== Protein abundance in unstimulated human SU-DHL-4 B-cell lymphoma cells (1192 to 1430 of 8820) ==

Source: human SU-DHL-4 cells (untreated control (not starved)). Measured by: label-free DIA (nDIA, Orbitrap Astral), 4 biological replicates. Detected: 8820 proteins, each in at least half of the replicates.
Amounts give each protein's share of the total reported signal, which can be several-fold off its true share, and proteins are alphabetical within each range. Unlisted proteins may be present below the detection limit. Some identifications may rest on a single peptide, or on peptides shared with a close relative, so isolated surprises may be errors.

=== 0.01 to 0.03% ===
{"Gene": "AAAS", "Accession": "Q9NRG9", "Description": "Aladin"}
{"Gene": "ABI2", "Accession": "Q9NYB9", "Description": "Abl interactor 2"}
{"Gene": "ADAR", "Accession": "P55265", "Description": "Double-stranded RNA-specific adenosine deaminase"}
{"Gene": "ANKEF1", "Accession": "Q9NU02", "Description": "Ankyrin repeat and EF-hand domain-containing protein 1"}
{"Gene": "ANXA2", "Accession": "P07355", "Description": "Annexin A2"}
{"Gene": "ANXA7", "Accession": "P20073", "Description": "Annexin A7"}
{"Gene": "AP2A1", "Accession": "O95782", "Description": "AP-2 complex subunit alpha-1"}
{"Gene": "AP2B1", "Accession": "P63010", "Description": "AP-2 complex subunit beta"}
{"Gene": "AP3B1", "Accession": "O00203", "Description": "AP-3 complex subunit beta-1"}
{"Gene": "ARHGEF2", "Accession": "Q92974", "Description": "Rho guanine nucleotide exchange factor 2"}
{"Gene": "ARL3", "Accession": "P36405", "Description": "ADP-ribosylation factor-like protein 3"}
{"Gene": "ARL8A", "Accession": "Q96BM9", "Description": "ADP-ribosylation factor-like protein 8A"}
{"Gene": "ARPP19", "Accession": "P56211", "Description": "cAMP-regulated phosphoprotein 19"}
{"Gene": "ATF1", "Accession": "P18846", "Description": "Cyclic AMP-dependent transcription factor ATF-1"}
{"Gene": "ATG3", "Accession": "Q9NT62", "Description": "Ubiquitin-like-conjugating enzyme ATG3"}
{"Gene": "ATP6V0C", "Accession": "P27449", "Description": "V-type proton ATPase 16 kDa proteolipid subunit c"}
{"Gene": "ATP6V0D1", "Accession": "P61421", "Description": "V-type proton ATPase subunit d 1"}
{"Gene": "ATP6V1B1", "Accession": "P15313", "Description": "V-type proton ATPase subunit B, kidney isoform"}
{"Gene": "ATXN2L", "Accession": "Q8WWM7", "Description": "Ataxin-2-like protein"}
{"Gene": "BCLAF1", "Accession": "Q9NYF8", "Description": "Bcl-2-associated transcription factor 1"}
{"Gene": "BTF3L4", "Accession": "Q96K17", "Description": "Transcription factor BTF3 homolog 4"}
{"Gene": "BTK", "Accession": "Q06187", "Description": "Tyrosine-protein kinase BTK"}
{"Gene": "BUD31", "Accession": "P41223", "Description": "Protein BUD31 homolog"}
{"Gene": "C11orf54", "Accession": "Q9H0W9", "Description": "Ester hydrolase C11orf54"}
{"Gene": "CBR3", "Accession": "O75828", "Description": "Carbonyl reductase [NADPH] 3"}
{"Gene": "CD2AP", "Accession": "Q9Y5K6", "Description": "CD2-associated protein"}
{"Gene": "CD48", "Accession": "P09326", "Description": "CD48 antigen"}
{"Gene": "CDC5L", "Accession": "Q99459", "Description": "Cell division cycle 5-like protein"}
{"Gene": "CDK2", "Accession": "P24941", "Description": "Cyclin-dependent kinase 2"}
{"Gene": "CHERP", "Accession": "Q8IWX8", "Description": "Calcium homeostasis endoplasmic reticulum protein"}
{"Gene": "CHLSN", "Accession": "Q9BRJ6", "Description": "Protein cholesin"}
{"Gene": "CISD2", "Accession": "Q8N5K1", "Description": "CDGSH iron-sulfur domain-containing protein 2"}
{"Gene": "CLPP", "Accession": "Q16740", "Description": "ATP-dependent Clp protease proteolytic subunit, mitochondrial"}
{"Gene": "CNOT1", "Accession": "A5YKK6", "Description": "CCR4-NOT transcription complex subunit 1"}
{"Gene": "CNP", "Accession": "P09543", "Description": "2',3'-cyclic-nucleotide 3'-phosphodiesterase"}
{"Gene": "COPS4", "Accession": "Q9BT78", "Description": "COP9 signalosome complex subunit 4"}
{"Gene": "COPS5", "Accession": "Q92905", "Description": "COP9 signalosome complex subunit 5"}
{"Gene": "COPS8", "Accession": "Q99627", "Description": "COP9 signalosome complex subunit 8"}
{"Gene": "CPSF1", "Accession": "Q10570", "Description": "Cleavage and polyadenylation specificity factor subunit 1"}
{"Gene": "CPSF3", "Accession": "Q9UKF6", "Description": "Cleavage and polyadenylation specificity factor subunit 3"}
{"Gene": "CSDE1", "Accession": "O75534", "Description": "Cold shock domain-containing protein E1"}
{"Gene": "CTNNBL1", "Accession": "Q8WYA6", "Description": "Beta-catenin-like protein 1"}
{"Gene": "CTPS2", "Accession": "Q9NRF8", "Description": "CTP synthase 2"}
{"Gene": "CTSC", "Accession": "P53634", "Description": "Dipeptidyl peptidase 1"}
{"Gene": "CUL3", "Accession": "Q13618", "Description": "Cullin-3"}
{"Gene": "DAP3", "Accession": "P51398", "Description": "Small ribosomal subunit protein mS29"}
{"Gene": "DARS2", "Accession": "Q6PI48", "Description": "Aspartate--tRNA ligase, mitochondrial"}
{"Gene": "DCTN2", "Accession": "Q13561", "Description": "Dynactin subunit 2"}
{"Gene": "DCXR", "Accession": "Q7Z4W1", "Description": "L-xylulose reductase"}
{"Gene": "DDX18", "Accession": "Q9NVP1", "Description": "ATP-dependent RNA helicase DDX18"}
{"Gene": "DHCR7", "Accession": "Q9UBM7", "Description": "7-dehydrocholesterol reductase"}
{"Gene": "DHRS7", "Accession": "Q9Y394", "Description": "Dehydrogenase/reductase SDR family member 7"}
{"Gene": "DIABLO", "Accession": "Q9NR28", "Description": "Diablo IAP-binding mitochondrial protein"}
{"Gene": "DNAJB11", "Accession": "Q9UBS4", "Description": "DnaJ homolog subfamily B member 11"}
{"Gene": "DNMT1", "Accession": "P26358", "Description": "DNA (cytosine-5)-methyltransferase 1"}
{"Gene": "DPM3", "Accession": "Q9P2X0", "Description": "Dolichol-phosphate mannosyltransferase subunit 3"}
{"Gene": "EIF2B1", "Accession": "Q14232", "Description": "Translation initiation factor eIF2B subunit alpha"}
{"Gene": "EIF4E", "Accession": "P06730", "Description": "Eukaryotic translation initiation factor 4E"}
{"Gene": "ELAC2", "Accession": "Q9BQ52", "Description": "Zinc phosphodiesterase ELAC protein 2"}
{"Gene": "ELAVL4", "Accession": "P26378", "Description": "ELAV-like protein 4"}
{"Gene": "ELOC", "Accession": "Q15369", "Description": "Elongin-C"}
{"Gene": "ELP3", "Accession": "Q9H9T3", "Description": "Elongator complex protein 3"}
{"Gene": "EMG1", "Accession": "Q92979", "Description": "Ribosomal RNA small subunit methyltransferase NEP1"}
{"Gene": "ENSA", "Accession": "O43768", "Description": "Alpha-endosulfine"}
{"Gene": "EPS15", "Accession": "P42566", "Description": "Epidermal growth factor receptor substrate 15"}
{"Gene": "EPS15L1", "Accession": "Q9UBC2", "Description": "Epidermal growth factor receptor substrate 15-like 1"}
{"Gene": "ERGIC1", "Accession": "Q969X5", "Description": "Endoplasmic reticulum-Golgi intermediate compartment protein 1"}
{"Gene": "ESYT2", "Accession": "A0FGR8", "Description": "Extended synaptotagmin-2"}
{"Gene": "EXOSC3", "Accession": "Q9NQT5", "Description": "Exosome complex component RRP40"}
{"Gene": "FAM107B", "Accession": "Q9H098", "Description": "Protein FAM107B"}
{"Gene": "FAM3C", "Accession": "Q92520", "Description": "Protein FAM3C"}
{"Gene": "FAT3", "Accession": "Q8TDW7", "Description": "Protocadherin Fat 3"}
{"Gene": "FERMT3", "Accession": "Q86UX7", "Description": "Fermitin family homolog 3"}
{"Gene": "FLII", "Accession": "Q13045", "Description": "Protein flightless-1 homolog"}
{"Gene": "FLOT2", "Accession": "Q14254", "Description": "Flotillin-2"}
{"Gene": "GCHFR", "Accession": "P30047", "Description": "GTP cyclohydrolase 1 feedback regulatory protein"}
{"Gene": "GET4", "Accession": "Q7L5D6", "Description": "Golgi to ER traffic protein 4 homolog"}
{"Gene": "GFUS", "Accession": "Q13630", "Description": "GDP-L-fucose synthase"}
{"Gene": "GLRX5", "Accession": "Q86SX6", "Description": "Glutaredoxin-related protein 5, mitochondrial"}
{"Gene": "GMPR", "Accession": "P36959", "Description": "GMP reductase 1"}
{"Gene": "GNL3", "Accession": "Q9BVP2", "Description": "Guanine nucleotide-binding protein-like 3"}
{"Gene": "HEATR1", "Accession": "Q9H583", "Description": "HEAT repeat-containing protein 1"}
{"Gene": "HIBCH", "Accession": "Q6NVY1", "Description": "3-hydroxyisobutyryl-CoA hydrolase, mitochondrial"}
{"Gene": "HINT2", "Accession": "Q9BX68", "Description": "Adenosine 5'-monophosphoramidase HINT2"}
{"Gene": "HMCES", "Accession": "Q96FZ2", "Description": "Abasic site processing protein HMCES"}
{"Gene": "HMGCS1", "Accession": "Q01581", "Description": "Hydroxymethylglutaryl-CoA synthase, cytoplasmic"}
{"Gene": "HNRNPH2", "Accession": "P55795", "Description": "Heterogeneous nuclear ribonucleoprotein H2"}
{"Gene": "HTT", "Accession": "P42858", "Description": "Huntingtin"}
{"Gene": "IK", "Accession": "Q13123", "Description": "Protein Red"}
{"Gene": "IPO4", "Accession": "Q8TEX9", "Description": "Importin-4"}
{"Gene": "KPNA3", "Accession": "O00505", "Description": "Importin subunit alpha-4"}
{"Gene": "KRT6A", "Accession": "P02538", "Description": "Keratin, type II cytoskeletal 6A"}
{"Gene": "LAMTOR3", "Accession": "Q9UHA4", "Description": "Ragulator complex protein LAMTOR3"}
{"Gene": "LGALS1", "Accession": "P09382", "Description": "Galectin-1"}
{"Gene": "LSM3", "Accession": "P62310", "Description": "U6 snRNA-associated Sm-like protein LSm3"}
{"Gene": "LSM6", "Accession": "P62312", "Description": "U6 snRNA-associated Sm-like protein LSm6"}
{"Gene": "LYN", "Accession": "P07948", "Description": "Tyrosine-protein kinase Lyn"}
{"Gene": "MAP4K1", "Accession": "Q92918", "Description": "Mitogen-activated protein kinase kinase kinase kinase 1"}
{"Gene": "MAP4K4", "Accession": "O95819", "Description": "Mitogen-activated protein kinase kinase kinase kinase 4"}
{"Gene": "MARCKS", "Accession": "P29966", "Description": "Myristoylated alanine-rich C-kinase substrate"}
{"Gene": "MATK", "Accession": "P42679", "Description": "Megakaryocyte-associated tyrosine-protein kinase"}
{"Gene": "MEMO1", "Accession": "Q9Y316", "Description": "Protein MEMO1"}
{"Gene": "MLEC", "Accession": "Q14165", "Description": "Malectin"}
{"Gene": "MMAB", "Accession": "Q96EY8", "Description": "Corrinoid adenosyltransferase MMAB"}
{"Gene": "MPDZ", "Accession": "O75970", "Description": "Multiple PDZ domain protein"}
{"Gene": "MPST", "Accession": "P25325", "Description": "3-mercaptopyruvate sulfurtransferase"}
{"Gene": "MRPL19", "Accession": "P49406", "Description": "Large ribosomal subunit protein bL19m"}
{"Gene": "MS4A1", "Accession": "P11836", "Description": "B-lymphocyte antigen CD20"}
{"Gene": "MTCH2", "Accession": "Q9Y6C9", "Description": "Mitochondrial carrier homolog 2"}
{"Gene": "MTREX", "Accession": "P42285", "Description": "Exosome RNA helicase MTR4"}
{"Gene": "N4BP1", "Accession": "O75113", "Description": "NEDD4-binding protein 1"}
{"Gene": "NAA50", "Accession": "Q9GZZ1", "Description": "N-alpha-acetyltransferase 50"}
{"Gene": "NAPG", "Accession": "Q99747", "Description": "Gamma-soluble NSF attachment protein"}
{"Gene": "NDRG3", "Accession": "Q9UGV2", "Description": "Protein NDRG3"}
{"Gene": "NDUFA10", "Accession": "O95299", "Description": "NADH dehydrogenase [ubiquinone] 1 alpha subcomplex subunit 10, mitochondrial"}
{"Gene": "NDUFA2", "Accession": "O43678", "Description": "NADH dehydrogenase [ubiquinone] 1 alpha subcomplex subunit 2"}
{"Gene": "NDUFA9", "Accession": "Q16795", "Description": "NADH dehydrogenase [ubiquinone] 1 alpha subcomplex subunit 9, mitochondrial"}
{"Gene": "NDUFAB1", "Accession": "O14561", "Description": "Acyl carrier protein, mitochondrial"}
{"Gene": "NDUFC2", "Accession": "O95298", "Description": "NADH dehydrogenase [ubiquinone] 1 subunit C2"}
{"Gene": "NELFB", "Accession": "Q8WX92", "Description": "Negative elongation factor B"}
{"Gene": "NIP7", "Accession": "Q9Y221", "Description": "60S ribosome subunit biogenesis protein NIP7 homolog"}
{"Gene": "NIPSNAP1", "Accession": "Q9BPW8", "Description": "Protein NipSnap homolog 1"}
{"Gene": "NIPSNAP3A", "Accession": "Q9UFN0", "Description": "Protein NipSnap homolog 3A"}
{"Gene": "NOC2L", "Accession": "Q9Y3T9", "Description": "Nucleolar complex protein 2 homolog"}
{"Gene": "NPM3", "Accession": "O75607", "Description": "Nucleoplasmin-3"}
{"Gene": "NUMA1", "Accession": "Q14980", "Description": "Nuclear mitotic apparatus protein 1"}
{"Gene": "NUP155", "Accession": "O75694", "Description": "Nuclear pore complex protein Nup155"}
{"Gene": "NUP205", "Accession": "Q92621", "Description": "Nuclear pore complex protein Nup205"}
{"Gene": "OCIAD2", "Accession": "Q56VL3", "Description": "OCIA domain-containing protein 2"}
{"Gene": "OGDH", "Accession": "Q02218", "Description": "2-oxoglutarate dehydrogenase complex component E1"}
{"Gene": "OSTF1", "Accession": "Q92882", "Description": "Osteoclast-stimulating factor 1"}
{"Gene": "PACSIN2", "Accession": "Q9UNF0", "Description": "Protein kinase C and casein kinase substrate in neurons protein 2"}
{"Gene": "PEA15", "Accession": "Q15121", "Description": "Astrocytic phosphoprotein PEA-15"}
{"Gene": "PES1", "Accession": "O00541", "Description": "Pescadillo homolog"}
{"Gene": "PGM1", "Accession": "P36871", "Description": "Phosphoglucomutase-1"}
{"Gene": "PGRMC1", "Accession": "O00264", "Description": "Membrane-associated progesterone receptor component 1"}
{"Gene": "PI4KA", "Accession": "P42356", "Description": "Phosphatidylinositol 4-kinase alpha"}
{"Gene": "PLCG2", "Accession": "P16885", "Description": "1-phosphatidylinositol 4,5-bisphosphate phosphodiesterase gamma-2"}
{"Gene": "PMPCA", "Accession": "Q10713", "Description": "Mitochondrial-processing peptidase subunit alpha"}
{"Gene": "PNPT1", "Accession": "Q8TCS8", "Description": "Polyribonucleotide nucleotidyltransferase 1, mitochondrial"}
{"Gene": "POLR2E", "Accession": "P19388", "Description": "DNA-directed RNA polymerases I, II, and III subunit RPABC1"}
{"Gene": "PPID", "Accession": "Q08752", "Description": "Peptidyl-prolyl cis-trans isomerase D"}
{"Gene": "PPM1G", "Accession": "O15355", "Description": "Protein phosphatase 1G"}
{"Gene": "PPME1", "Accession": "Q9Y570", "Description": "Protein phosphatase methylesterase 1"}
{"Gene": "PPP1R12A", "Accession": "O14974", "Description": "Protein phosphatase 1 regulatory subunit 12A"}
{"Gene": "PPP3CB", "Accession": "P16298", "Description": "Serine/threonine-protein phosphatase 2B catalytic subunit beta isoform"}
{"Gene": "PPP5C", "Accession": "P53041", "Description": "Serine/threonine-protein phosphatase 5"}
{"Gene": "PPT1", "Accession": "P50897", "Description": "Palmitoyl-protein thioesterase 1"}
{"Gene": "PRKACA", "Accession": "P17612", "Description": "cAMP-dependent protein kinase catalytic subunit alpha"}
{"Gene": "PRKAR1A", "Accession": "P10644", "Description": "cAMP-dependent protein kinase type I-alpha regulatory subunit"}
{"Gene": "PRPF31", "Accession": "Q8WWY3", "Description": "U4/U6 small nuclear ribonucleoprotein Prp31"}
{"Gene": "PRPF4", "Accession": "O43172", "Description": "U4/U6 small nuclear ribonucleoprotein Prp4"}
{"Gene": "PRPF40A", "Accession": "O75400", "Description": "Pre-mRNA-processing factor 40 homolog A"}
{"Gene": "PRRC2C", "Accession": "Q9Y520", "Description": "Protein PRRC2C"}
{"Gene": "PSMD5", "Accession": "Q16401", "Description": "26S proteasome non-ATPase regulatory subunit 5"}
{"Gene": "PSMG1", "Accession": "O95456", "Description": "Proteasome assembly chaperone 1"}
{"Gene": "PSMG2", "Accession": "Q969U7", "Description": "Proteasome assembly chaperone 2"}
{"Gene": "PTPN1", "Accession": "P18031", "Description": "Tyrosine-protein phosphatase non-receptor type 1"}
{"Gene": "PTRHD1", "Accession": "Q6GMV3", "Description": "Putative peptidyl-tRNA hydrolase PTRHD1"}
{"Gene": "RAB1A", "Accession": "P62820", "Description": "Ras-related protein Rab-1A"}
{"Gene": "RAD23A", "Accession": "P54725", "Description": "UV excision repair protein RAD23 homolog A"}
{"Gene": "RAD50", "Accession": "Q92878", "Description": "DNA repair protein RAD50"}
{"Gene": "RANBP3", "Accession": "Q9H6Z4", "Description": "Ran-binding protein 3"}
{"Gene": "RAVER1", "Accession": "Q8IY67", "Description": "Ribonucleoprotein PTB-binding 1"}
{"Gene": "RBM25", "Accession": "P49756", "Description": "RNA-binding protein 25"}
{"Gene": "RBM42", "Accession": "Q9BTD8", "Description": "RNA-binding protein 42"}
{"Gene": "RBM4B", "Accession": "Q9BQ04", "Description": "RNA-binding protein 4B"}
{"Gene": "RCOR1", "Accession": "Q9UKL0", "Description": "REST corepressor 1"}
{"Gene": "RCSD1", "Accession": "Q6JBY9", "Description": "CapZ-interacting protein"}
{"Gene": "REEP5", "Accession": "Q00765", "Description": "Receptor expression-enhancing protein 5"}
{"Gene": "RFC3", "Accession": "P40938", "Description": "Replication factor C subunit 3"}
{"Gene": "RGPD8", "Accession": "O14715", "Description": "RANBP2-like and GRIP domain-containing protein 8"}
{"Gene": "RIC8B", "Accession": "Q9NVN3", "Description": "Chaperone Ric-8B"}
{"Gene": "RNPS1", "Accession": "Q15287", "Description": "RNA-binding protein with serine-rich domain 1"}
{"Gene": "RPF2", "Accession": "Q9H7B2", "Description": "Ribosome production factor 2 homolog"}
{"Gene": "RPL36A", "Accession": "P83881", "Description": "Large ribosomal subunit protein eL42"}
{"Gene": "RPRD1B", "Accession": "Q9NQG5", "Description": "Regulation of nuclear pre-mRNA domain-containing protein 1B"}
{"Gene": "RPS4Y1", "Accession": "P22090", "Description": "Small ribosomal subunit protein eS4, Y isoform 1"}
{"Gene": "SAMHD1", "Accession": "Q9Y3Z3", "Description": "Deoxynucleoside triphosphate triphosphohydrolase SAMHD1"}
{"Gene": "SCAMP3", "Accession": "O14828", "Description": "Secretory carrier-associated membrane protein 3"}
{"Gene": "SCFD1", "Accession": "Q8WVM8", "Description": "Sec1 family domain-containing protein 1"}
{"Gene": "SEC61B", "Accession": "P60468", "Description": "Protein transport protein Sec61 subunit beta"}
{"Gene": "SEC62", "Accession": "Q99442", "Description": "Translocation protein SEC62"}
{"Gene": "SEPTIN6", "Accession": "Q14141", "Description": "Septin-6"}
{"Gene": "SF3A2", "Accession": "Q15428", "Description": "Splicing factor 3A subunit 2"}
{"Gene": "SH3GLB2", "Accession": "Q9NR46", "Description": "Endophilin-B2"}
{"Gene": "SH3KBP1", "Accession": "Q96B97", "Description": "SH3 domain-containing kinase-binding protein 1"}
{"Gene": "SLC29A1", "Accession": "Q99808", "Description": "Equilibrative nucleoside transporter 1"}
{"Gene": "SLC7A5", "Accession": "Q01650", "Description": "Large neutral amino acids transporter small subunit 1"}
{"Gene": "SMAD1", "Accession": "Q15797", "Description": "Mothers against decapentaplegic homolog 1"}
{"Gene": "SMARCC1", "Accession": "Q92922", "Description": "SWI/SNF complex subunit SMARCC1"}
{"Gene": "SMC1A", "Accession": "Q14683", "Description": "Structural maintenance of chromosomes protein 1A"}
{"Gene": "SMC4", "Accession": "Q9NTJ3", "Description": "Structural maintenance of chromosomes protein 4"}
{"Gene": "SMCHD1", "Accession": "A6NHR9", "Description": "Structural maintenance of chromosomes flexible hinge domain-containing protein 1"}
{"Gene": "SNAP23", "Accession": "O00161", "Description": "Synaptosomal-associated protein 23"}
{"Gene": "SNX1", "Accession": "Q13596", "Description": "Sorting nexin-1"}
{"Gene": "SRP68", "Accession": "Q9UHB9", "Description": "Signal recognition particle subunit SRP68"}
{"Gene": "SRRM1", "Accession": "Q8IYB3", "Description": "Serine/arginine repetitive matrix protein 1"}
{"Gene": "SRSF11", "Accession": "Q05519", "Description": "Serine/arginine-rich splicing factor 11"}
{"Gene": "STK3", "Accession": "Q13188", "Description": "Serine/threonine-protein kinase 3"}
{"Gene": "STT3B", "Accession": "Q8TCJ2", "Description": "Dolichyl-diphosphooligosaccharide--protein glycosyltransferase subunit STT3B"}
{"Gene": "SUMO1", "Accession": "P63165", "Description": "Small ubiquitin-related modifier 1"}
{"Gene": "SURF4", "Accession": "O15260", "Description": "Surfeit locus protein 4"}
{"Gene": "TCOF1", "Accession": "Q13428", "Description": "Treacle protein"}
{"Gene": "TES", "Accession": "Q9UGI8", "Description": "Testin"}
{"Gene": "THOC2", "Accession": "Q8NI27", "Description": "THO complex subunit 2"}
{"Gene": "TIAL1", "Accession": "Q01085", "Description": "Nucleolysin TIAR"}
{"Gene": "TIMM13", "Accession": "Q9Y5L4", "Description": "Mitochondrial import inner membrane translocase subunit Tim13"}
{"Gene": "TMEM258", "Accession": "P61165", "Description": "Dolichyl-diphosphooligosaccharide--protein glycosyltransferase subunit TMEM258"}
{"Gene": "TMEM33", "Accession": "P57088", "Description": "Transmembrane protein 33"}
{"Gene": "TMT1A", "Accession": "Q9H8H3", "Description": "Thiol S-methyltransferase TMT1A"}
{"Gene": "TMX2", "Accession": "Q9Y320", "Description": "Thioredoxin-related transmembrane protein 2"}
{"Gene": "TNPO3", "Accession": "Q9Y5L0", "Description": "Transportin-3"}
{"Gene": "TOMM22", "Accession": "Q9NS69", "Description": "Mitochondrial import receptor subunit TOM22 homolog"}
{"Gene": "TRA2A", "Accession": "Q13595", "Description": "Transformer-2 protein homolog alpha"}
{"Gene": "TRMT10C", "Accession": "Q7L0Y3", "Description": "tRNA methyltransferase 10 homolog C"}
{"Gene": "TSFM", "Accession": "P43897", "Description": "Elongation factor Ts, mitochondrial"}
{"Gene": "TUBA1C", "Accession": "Q9BQE3", "Description": "Tubulin alpha-1C chain"}
{"Gene": "UBA3", "Accession": "Q8TBC4", "Description": "NEDD8-activating enzyme E1 catalytic subunit"}
{"Gene": "UBA6", "Accession": "A0AVT1", "Description": "Ubiquitin-like modifier-activating enzyme 6"}
{"Gene": "UBAP2L", "Accession": "Q14157", "Description": "Ubiquitin-associated protein 2-like"}
{"Gene": "UBQLN1", "Accession": "Q9UMX0", "Description": "Ubiquilin-1"}
{"Gene": "UBQLN2", "Accession": "Q9UHD9", "Description": "Ubiquilin-2"}
{"Gene": "UBR4", "Accession": "Q5T4S7", "Description": "E3 ubiquitin-protein ligase UBR4"}
{"Gene": "UBTF", "Accession": "P17480", "Description": "Nucleolar transcription factor 1"}
{"Gene": "UBXN1", "Accession": "Q04323", "Description": "UBX domain-containing protein 1"}
{"Gene": "UFC1", "Accession": "Q9Y3C8", "Description": "Ubiquitin-fold modifier-conjugating enzyme 1"}
{"Gene": "UFL1", "Accession": "O94874", "Description": "E3 UFM1-protein ligase 1"}
{"Gene": "UPF1", "Accession": "Q92900", "Description": "Regulator of nonsense transcripts 1"}
{"Gene": "USP10", "Accession": "Q14694", "Description": "Ubiquitin carboxyl-terminal hydrolase 10"}
{"Gene": "VBP1", "Accession": "P61758", "Description": "Prefoldin subunit 3"}
{"Gene": "VKORC1L1", "Accession": "Q8N0U8", "Description": "Vitamin K epoxide reductase complex subunit 1-like protein 1"}
{"Gene": "VRK1", "Accession": "Q99986", "Description": "Serine/threonine-protein kinase VRK1"}
{"Gene": "WBP11", "Accession": "Q9Y2W2", "Description": "WW domain-binding protein 11"}
{"Gene": "WIPF1", "Accession": "O43516", "Description": "WAS/WASL-interacting protein family member 1"}
{"Gene": "XPO5", "Accession": "Q9HAV4", "Description": "Exportin-5"}
{"Gene": "XPO7", "Accession": "Q9UIA9", "Description": "Exportin-7"}
{"Gene": "ZC3HAV1", "Accession": "Q7Z2W4", "Description": "Zinc finger CCCH-type antiviral protein 1"}
{"Gene": "ZRANB2", "Accession": "O95218", "Description": "Zinc finger Ran-binding domain-containing protein 2"}